== Plasmodium falciparum PF3D7_1319900, Uncharacterized protein ==

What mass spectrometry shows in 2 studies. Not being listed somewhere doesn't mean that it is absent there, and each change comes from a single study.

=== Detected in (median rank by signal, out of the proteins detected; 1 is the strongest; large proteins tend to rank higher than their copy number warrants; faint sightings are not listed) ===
• stage V gametocytes — rank 1000 of 2300 (1 study)
• cultured cells — rank 2400 of 4100 (1 study)

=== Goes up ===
• Plasmodium falciparum IGP2 gametocytes in cultured human red blood cells; DPL deletion vs wild type, day 6: 2.5-fold (n=4)
• Plasmodium falciparum IGP2 gametocytes in cultured human red blood cells; DPL deletion vs wild type, day 9: 1.8-fold (n=4)
• Plasmodium falciparum IGP2 gametocytes in cultured human red blood cells; DPL deletion vs wild type, day 12: 1.6-fold (n=4)